## Drosophila melanogaster NimB2, HL01444p [Q7KTA1]

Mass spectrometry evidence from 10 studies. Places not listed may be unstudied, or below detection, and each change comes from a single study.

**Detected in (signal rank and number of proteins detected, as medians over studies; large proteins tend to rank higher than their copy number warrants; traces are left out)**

• whole body: no. 1000 of 4900 (2 studies, 990 to 1100)
• larva: no. 1500 of 5100 (2 studies, 800 to 2200)
• head: no. 1800 of 5300 (3 studies, 910 to 2200)
• female reproductive tract: no. 1100 of 1700 (1 study)
• prepupa: no. 3400 of 6900 (1 study)

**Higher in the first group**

• salm knockdown vs wild type — indirect flight muscles of adult Drosophila melanogaster — 2.8-fold (n=2)

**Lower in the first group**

• Lsp2 RNAi vs lacZ RNAi control — adult female Drosophila melanogaster at day 4 — 2.5-fold (n=6)
• P. entomophila infection (6 h) vs uninfected — dissected guts of adult male Drosophila melanogaster — 1.6-fold (n=5)

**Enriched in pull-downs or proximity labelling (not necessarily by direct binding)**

• Golgi Mgat2-TurboID vs lacZ control without TurboID — biotinylated proteins pulled down from larval hemolymph of Drosophila melanogaster expressing a biotin ligase in the fat body — 98-fold (n=3)
• ER BirA*G3-ER vs lacZ control without TurboID — biotinylated proteins pulled down from larval hemolymph of Drosophila melanogaster expressing a biotin ligase in the fat body — 56-fold (n=3)
• Golgi Mgat2-TurboID vs cytosolic V5-TurboID — biotinylated proteins pulled down from larval hemolymph of Drosophila melanogaster expressing a biotin ligase in the fat body — 250-fold (n=3)

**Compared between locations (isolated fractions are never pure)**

• jump muscle vs flight muscle — Drosophila melanogaster — 2-fold higher (n=2)